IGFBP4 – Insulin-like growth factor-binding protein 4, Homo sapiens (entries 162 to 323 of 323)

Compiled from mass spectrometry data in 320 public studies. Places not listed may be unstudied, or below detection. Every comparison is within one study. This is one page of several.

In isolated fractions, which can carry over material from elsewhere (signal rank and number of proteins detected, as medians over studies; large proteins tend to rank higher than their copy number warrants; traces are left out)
cerebrospinal fluid, bead-enriched fraction — rank 120 of 1500 (1 study)
adipose-derived mesenchymal stromal cells, culture medium — rank 110 of 870 (4 studies, 74 to 140)
adipocytes, culture medium — rank 160 of 1600 (1 study)
synovial fluid, depleted of abundant proteins — rank 77 of 350 (1 study)
blood vessel organoids, secretome — rank 98 of 510 (1 study)
1411H cells, culture medium — rank 140 of 990 (1 study)
lung cancer cell lines, culture medium — rank 280 of 4100 (1 study)
cerebrospinal fluid, depleted of abundant proteins — rank 180 of 1500 (2 studies, 160 to 190)
blood plasma, depleted of abundant proteins — rank 210 of 1900 (8 studies, middle half 190 to 270)
AsPC-1 cells, culture medium — rank 180 of 1300 (1 study)
myotubes, culture medium — rank 250 of 2500 (1 study)
induced pluripotent stem cells, culture medium — rank 200 of 1600 (1 study)
PANC-1 cells, culture medium — rank 200 of 1600 (3 studies, 40 to 440)
iPSC-derived cardiomyocytes, culture medium — rank 200 of 1500 (1 study)
fibroblasts, culture medium — rank 130 of 620 (1 study)
MCF-7 cells, culture medium — rank 130 of 580 (1 study)
3D bone model, culture medium — rank 270 of 2300 (1 study)
aqueous humor, depleted of abundant proteins — rank 130 of 530 (1 study)
cancer-associated myofibroblasts, culture medium — rank 180 of 1000 (1 study)
MIA PaCa-2 cells, culture medium — rank 300 of 2600 (2 studies, 94 to 500)
MDA-MB-468 cells, culture medium — rank 350 of 2400 (1 study)
colorectal cancer cell lines, culture medium — rank 450 of 4100 (1 study)
pancreatic ductal adenocarcinoma cells, secretome — rank 400 of 3100 (1 study)
H2228 cells, culture medium — rank 260 of 1300 (1 study)
blood plasma, perchloric acid-soluble fraction — rank 180 of 660 (1 study)
T24 cells, extracellular matrix — rank 210 of 880 (1 study)
HUVEC, culture medium — rank 420 of 3100 (1 study)
H1975 cells, culture medium — rank 260 of 1200 (1 study)
HT-29 cells, extracellular vesicles — rank 370 of 2300 (1 study)
primary hepatocytes, culture medium — rank 230 of 870 (1 study)
blood plasma, extracellular vesicles — rank 240 of 930 (1 study)
LS1034 cells, culture medium — rank 600 of 5700 (1 study)
blood serum, depleted of abundant proteins — rank 240 of 870 (3 studies, 58 to 300)
Caco-2 cells, culture medium — rank 390 of 2200 (1 study)
MDA-MB-231 cells, membranes — rank 660 of 4300 (1 study)
SW480 cells, extracellular vesicles — rank 490 of 2000 (1 study)
pancreatic cancer cell lines, culture medium — rank 720 of 4100 (1 study)
engineered vascular tissue, soluble extract — rank 1000 of 8100 (1 study)
HEK293 cells, culture medium — rank 600 of 2500 (1 study)
iPSC-derived astrocytes, culture medium — rank 680 of 3100 (1 study)
LoVo cells, extracellular vesicles — rank 560 of 2000 (1 study)
HNSCC cell lines, culture medium — rank 700 of 3000 (1 study)
HBEC34-KT cells, culture medium — rank 1300 of 5000 (1 study)
iPSC-derived cardiac fibroblast matrix, decellularized extracellular matrix — rank 1400 of 5700 (1 study)

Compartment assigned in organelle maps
endoplasmic reticulum (UniProt gives secreted) — MRC-5 cells, fibroblasts, A549 cells

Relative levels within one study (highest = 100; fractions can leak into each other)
thyroid cancer cells 100, ovary cancer cell lines 70, central nervous system cancer cell lines 53, upper aerodigestive tract cancer cell lines 50, down to soft tissue cancer cell lines 9
MCF7 cells 100, LCC2 cells 72, HCC1569 cells 65, BT-549 cells 59, down to HCC1954 cells 42
T47D cells 100, MCF7 cells 93, HCC1419 cells 88, MDA-MB-157 cells 83, down to BT-20 cells 42
MDA-MB-231 cells 100, HCC1937 cells 66, HCC2157 cells 63, MDA-MB-468 cells 51, down to MDA-MB-453 cells 40
foreskin fibroblasts 100, embryoid bodies 24, embryonic stem cells 22
foreskin fibroblasts 100, embryoid bodies 35, embryonic stem cells 28
adipose-derived mesenchymal stromal cells culture medium 100, dermal fibroblasts culture medium 95, adipose-derived mesenchymal stromal cells extracellular vesicles 23, dermal fibroblasts extracellular vesicles 17
UT-7 cells 100, OCI-AML5 cells 18, Kasumi-1 cells 15, NB4 cells 12, down to ME-1 cells 2
PEER cells 100, SUP-B15 cells 94, RCH-ACV cells 92, COG-LL-319h cells 87, down to Kasumi-9 cells 37
SNU-182 cells 100, PH5CH hepatocytes 78, SNU-387 cells 58, HLE cells 45, down to Huh7 cells 13
cancer-associated fibroblasts culture medium 100, colorectal cancer cell lines culture medium 41, lung cancer cell lines culture medium 31, pancreatic cancer cell lines culture medium 27
PH5CH-LTm cells 100, PH5CM-LTb1 cells 81, SNU-182 cells 77, PH5CH cells 60, down to Huh7 cells 10
NCI-H1437 cells culture medium 100, NCI-H1975 cells culture medium 6, NCI-H23 cells culture medium 2

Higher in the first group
human 1BR3-hTERT immortalized fibroblasts; 6 Gy irradiation (48 h) vs untreated, in PBRM1 knockout cells: 4.6× (n=2)
human A375 melanoma cells; gemcitabine (20 nM, 24 h) vs untreated: 1.6× (n=3)
human ASC/TERT1 adipose-derived mesenchymal stem cells carrying an empty vector; osteogenic induction for 14 days vs growth medium (day 0), mock control cells: 4.4× (n=3)
human ASC/TERT1 adipose-derived mesenchymal stem cells carrying a control shRNA vector; osteogenic induction for 14 days vs growth medium (day 0), control shRNA cells: 4.7× (n=3)
human BE(2)-C neuroblastoma cells; metabolite adjuvants vs without adjuvants: 1.6× (n=3)
immunodepleted blood plasma of adult volunteers in a typhoid challenge study; toxin-negative S. Typhi infection at diagnosis vs baseline before infection: 1.6× (n=10)
serum from human adults; ARDS vs healthy controls: 2.7× (n=5)
primary human brain microvascular endothelial cells expanded in culture; 100 µM paraquat (24 h) vs untreated: 1.9× (n=3)
human clear cell renal cell carcinoma (ccRCC) cell line cells; STBD1 siRNA knockdown vs control siRNA: 1.7× (n=3)
3D spheroids of primary human hepatocytes; serum-free substitute vs fetal bovine serum at seeding, 2 weeks culture: 1.6× (n=4)
human HepG2 cells; PRMT6 knockout vs none, both in JMJD5 knockout cells: 1.8× (n=3)
human HepG2 cells; simvastatin (25 µM, 48 h) vs vehicle control: 3.3× (n=3, technical repeats)
human HFFF-TERT fibroblasts; MG132 (from 2 h after infection) vs no MG132, in vaccinia virus infection at 12 h: 1.4× (n=3)
human HMC3 microglial cells; Torin2 (24 h) vs DMSO: 1.8× (n=3)
proliferative early-passage human IMR90 lung fibroblasts; DMAG-17 (3 days) vs untreated: 1.9× (n=3)
human IMR90 lung fibroblasts; replicative senescent vs proliferative cells: 1.6× (n=4)
human IMR90 lung fibroblasts; replicative senescence vs proliferative cells: 1.6× (n=4)
human IMR90 lung fibroblasts; replicative senescence vs proliferative: 1.6× (n=4)
human iPSC-derived endothelial cells vs human induced pluripotent stem cells; iPSC-derived endothelial cells (day 21) vs undifferentiated iPSCs: quantified only in iEC (n=3)
human K029A melanoma cells; pitavastatin (24 h) vs DMSO, in BRAF-inhibitor resistant cells: 1.9× (n=3)
human K029A melanoma cells; chronic BRAF-inhibitor resistant vs parental, both DMSO-treated: 6.1× (n=3)
lysosomes isolated by Lyso-IP from human K562 CRISPRi cells (total lysosomal extract); ATP6V1E1 knockdown vs non-targeting control: 2.1× (n=3)
human MCF7 breast cancer cells; long-term estrogen-deprived (LTED) vs parental, both serum-starved and unstimulated: 1.7× (n=3)
human MCF7 breast cancer cells; long-term estrogen deprivation vs parental regular medium: 1.7× (n=3)
human MDA-MB-231 breast cancer cells; palbociclib (7 days) vs DMSO, in serum-containing medium: 1.7× (n=2)
human MDA-MB-231 breast cancer cells; palbociclib (7 days) vs DMSO, serum-free medium for the last 24 h: 1.5× (n=3)
human MDA-MB-231 triple-negative breast cancer cells; radioresistant vs parental (radiosensitive): 1.8× (n=3)
human mesenchymal stem cells during induced adipogenic differentiation; day 2 vs day 0 of adipogenic induction, no inhibitor: 2× (n=3)
conditioned medium of immortalized Duchenne muscular dystrophy human myotubes; TGFb1 (20 ng/ml, 5 h) vs untreated, both with control siRNA: 1.7× (n=3)
conditioned medium of immortalized Duchenne muscular dystrophy human myotubes; TGFb1 (20 ng/ml, 5 h) vs untreated, both with SETDB1 knockdown: 1.7× (n=3)
human NB1 neuroblastoma cells; ALKAL2 with lorlatinib vs ALKAL2 alone, 24 h: 1.8× (n=2)
in vitro differentiated human SGBS adipocytes; 10 µM TBBPA vs DMSO (4 days): 2.4× (n=4)
in vitro differentiated human SGBS adipocytes; 10 µM TCBPA vs DMSO (4 days): 2.6× (n=4)
in vitro differentiated human SGBS adipocytes; 10 µM TBBPA vs DMSO (8 days): 2.2× (n=4)
in vitro differentiated human SGBS adipocytes; 10 µM TCBPA vs DMSO (8 days): 2.2× (n=4)
human SH-SY5Y neuroblastoma cells; retinoic acid in 10% FBS for 6 days vs undifferentiated: 4.5× (n=3)
human SH-SY5Y neuroblastoma cells; retinoic acid then retinoic acid plus TPA in 10% FBS for 6 days vs undifferentiated: 3.4× (n=3)
human SH-SY5Y neuroblastoma cells; retinoic acid in 3% FBS for 6 days vs undifferentiated: 3.7× (n=3)
human SH-SY5Y neuroblastoma cells; retinoic acid then retinoic acid plus TPA in 3% FBS for 6 days vs undifferentiated: 3.2× (n=3)
urine of adult people; CKD stage 5 vs healthy controls: 24× (n=6)
urine of adult people; CKD stage 5 vs CKD stage 1: 36× (n=9)
human WI-38 fibroblast cells; aging vs control: 2.1×

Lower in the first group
human A549 lung carcinoma cells (lysate); actinomycin D + nutlin-3a vs untreated: 9× (n=3)
human A549 lung epithelial cells; A. baumannii outer membrane vesicles (100 μg/ml, 3 h) vs PBS: 2.9× (n=5)
human A549 cells; influenza A virus infection (18 h) vs mock: 2.3× (n=3)
serum from infants in a mother-infant cohort; 12 months of age vs 3 months of age: 2.1× (n=22)
concentrated conditioned medium of human bone marrow-derived multipotent stromal cells cultured in serum-free medium; CHIR99021 plus IFN-gamma vs untreated: 1.9× (n=4)
concentrated conditioned medium of human bone marrow-derived multipotent stromal cells cultured in serum-free medium; CHIR99021 plus IFN-gamma vs IFN-gamma alone: 1.6× (n=4)
surgically resected breast tissue from patients with triple-negative breast cancer; triple-negative breast tumor vs matched adjacent non-tumor tissue: 2.1× (n=9)
human BT474 breast cancer cells; 20 µM E2 vs untreated: 1.5× (n=4)
cerebrospinal fluid from human donors; 0.1% blood spike-in vs no blood: 2× (n=4)
secreted proteins in serum-free culture supernatant of primary human dermal fibroblasts; P2 + P5 peptides vs untreated: quantified only in control (n=3)
conditioned medium of human DiFi colorectal cancer cells; 3D bioreactor vs 2D plate culture, supermeres: quantified only in Supermere 2D (n=3)
human gingival fibroblasts cultured in vitro; HSV-1 infection 36 h vs 0 h: 1.6× (n=3)
human gingival fibroblasts cultured in vitro; HSV-1 infection 48 h vs 0 h: 1.5× (n=3)
culture medium of differentiated human HepaRG cells; 5 µM tebufenpyrad (24 h) vs DMSO solvent control: 3× (n=3)
culture medium of differentiated human HepaRG cells; 10 µM tebufenpyrad (24 h) vs DMSO solvent control: 12× (n=3)
culture medium of differentiated human HepaRG cells; 10 µM tebufenpyrad vs DMSO solvent control, 8 h: 2× (n=3)
culture medium of differentiated human HepaRG cells; 10 µM tebufenpyrad vs DMSO solvent control, 24 h: 4.4× (n=3)
human HFFF-TERT fibroblasts; vaccinia virus 4 h vs 18 h mock: 1.4× (n=3)
human HFFF-TERT fibroblasts; vaccinia virus 6 h vs 18 h mock: 1.8× (n=3)
human HFFF-TERT fibroblasts; vaccinia virus 8 h vs 18 h mock: 2.3× (n=3)
human HFFF-TERT fibroblasts; vaccinia virus 12 h vs 18 h mock: 3× (n=3)
human HFFF-TERT fibroblasts; vaccinia virus 18 h vs 18 h mock: 3.2× (n=3)
human HMC3 microglial cells; narciclasine (24 h) vs DMSO: 2.1× (n=3)
human IMR90 lung fibroblasts; 8 uM Bortezomib (4 h) vs untreated, senescent cells: 1.6× (n=4)
induced hepatocytes differentiated from human iPSCs in culture vs human induced pluripotent stem cells; induced hepatocytes vs iPSCs, both control: 1.7× (n=5)
human hiPSC-derived Ngn2-induced neurons vs human hiPSCs; Ngn2-induced neurons (18 days) vs hiPSCs: 2.9× (n=2)
human induced pluripotent stem cells 201B7 vs human dermal fibroblasts HDF1388 in culture; iPSC 201B7 vs parental dermal fibroblasts: 11× (n=3)
human KOLF2.1J iPSCs differentiated into neurons in culture; day 3 of neuronal differentiation vs undifferentiated iPSCs: quantified only in day 0 (n=5)
human K029A melanoma cells; pitavastatin plus GGPP vs pitavastatin alone, in BRAF-inhibitor resistant cells: 2× (n=3)
culture medium of human kidney PDGFRβ+ mesenchymal cells; TGF-β1 (48 h) vs untreated: 1.6× (n=3)
culture medium of human kidney PDGFRβ+ mesenchymal cells; TGF-β1 (72 h) vs untreated: 1.4× (n=3)
conditioned culture medium of human Man-13 embryonic stem cells; E6 medium (no FGF2 or TGFβ, 48 h) vs E8 medium: 3× (n=4)
human MCF7 breast cancer cells; STARD7 shRNA knockdown vs control shRNA: quantified only in control (n=3)
human MCF7 breast cancer cells; tamoxifen-resistant (TAMR) cells with 4-hydroxytamoxifen vs parental cells in normal medium: quantified only in parental (n=3)
serum-free culture medium of human MDA-MB-231 breast cancer cells; palbociclib (7 days) vs DMSO: 1.4× (n=3)
human MDA-MB-231 breast cancer cells; BMH-21 (18 h) vs untreated: 1.6× (n=5)
human MDA-MB-231 triple-negative breast cancer cells; TR-57 (150 nM, 48 h) vs DMSO vehicle: 2.4× (n=11)
human MEG-01 megakaryoblastic cells; wild-type FLI1 overexpression vs empty vector: 3.4× (n=4)
human NCI-H1944 lung adenocarcinoma cells; IFN-γ (24 h) vs no IFN-γ, both with PTP4A1 siRNA: 1.3× (n=3)
conditioned medium of human pancreatic stellate cells; SHP099 vs DMSO: 1.7× (n=3)
human PaTu-8902 pancreatic cancer cells; 5 uM brequinar (7 days) vs DMSO: 1.7× (n=3)
human PC3 cells; compound T (48 h) vs DMSO: 2.3× (n=3)
in vitro differentiated human SGBS adipocytes; 10 µM TBBPS vs DMSO (4 days): 1.9× (n=4)
in vitro differentiated human SGBS adipocytes; rosiglitazone vs DMSO (8 days): 2× (n=3)
in vitro differentiated human SGBS adipocytes; 10 µM TBBPS vs DMSO (8 days): 1.8× (n=4)
serum-free conditioned medium from PMA-differentiated human THP-1 macrophages; M1 polarisation (IFN-γ and LPS) vs unpolarised M0: quantified only in M0 (n=3)
culture supernatant of human U937 cells; TNF plus Smac mimetic plus IDN-6556 (7 h) vs untreated: quantified only in untreated 7h (n=4)

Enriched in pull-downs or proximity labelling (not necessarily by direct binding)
anti-HA pull-downs from human A549 cells expressing HA-tagged viral proteins; HA-SARS-CoV-2 ORF8 pull-down vs control pull-down: quantified only in SARS2 ORF8 (n=4)
anti-HA pull-downs from human A549 cells expressing HA-tagged viral proteins; HA-SARS-CoV ORF8 pull-down vs control pull-down: quantified only in SARS ORF8 (n=4)

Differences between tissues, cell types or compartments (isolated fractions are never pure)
Homo sapiens culture medium; amniotic mesenchymal stem cell medium vs amniotic epithelial cell medium: 12× higher (n=3)
Homo sapiens culture medium; CAF secretome vs colorectal cancer cell secretome: 2.3× higher (n=9)
Homo sapiens; cancer-associated fibroblasts vs cancer cell lines: 5.9× higher (n=3)
Homo sapiens CD4+ T cells; membrane/organelle fraction vs cytosol, resting cells: 2.1× higher (n=3)
Homo sapiens cerebrospinal fluid; extracellular vesicles vs input CSF: 10× lower (n=2, technical repeats)
Homo sapiens; cultured fibroblasts vs cultured keratinocytes: quantified only in fibroblasts (n=5)
conditioned medium of human DiFi colorectal cancer cells; supermeres vs extracellular vesicle pellet, 2D culture: quantified only in Supermere 2D (n=3)
Homo sapiens; foreskin fibroblasts vs H9 embryonic stem cells: 4.3× higher (n=3)
Homo sapiens; foreskin fibroblasts vs HS980 embryonic stem cells: 3.6× higher (n=3)
Homo sapiens; hepatic stellate cells vs hepatocytes: quantified only in Stellate cells (n=3)
Homo sapiens; HepG2 cells vs PH5CH hepatocytes: 1.6× lower (n=3)
Homo sapiens; HUVECs vs iPSCs: quantified only in HUVEC (n=3)
Homo sapiens; synovial fluid vs blood plasma: 1.8× higher (n=9)